Title: Canis lupus SVEP1 – Sushi, von Willebrand factor type A, EGF and pentraxin domain containing 1

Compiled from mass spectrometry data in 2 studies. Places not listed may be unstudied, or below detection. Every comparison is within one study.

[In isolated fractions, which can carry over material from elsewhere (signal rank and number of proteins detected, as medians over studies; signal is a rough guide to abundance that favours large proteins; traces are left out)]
adipose-derived mesenchymal stem cells, culture medium	no. 120 of 770 (1 study)
cerebrospinal fluid, SEC fraction 4	no. 290 of 1100 (1 study)

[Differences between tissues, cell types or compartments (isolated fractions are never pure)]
pooled cerebrospinal fluid from dogs; SEC fraction 3 (EV-enriched) vs intact CSF: 23-fold higher (n=3)
pooled cerebrospinal fluid from dogs; SEC fraction 3 vs SEC fraction 4: 2.8-fold lower (n=3)
pooled cerebrospinal fluid from dogs; SEC fraction 3 vs SEC fraction 5: 3.9-fold higher (n=3)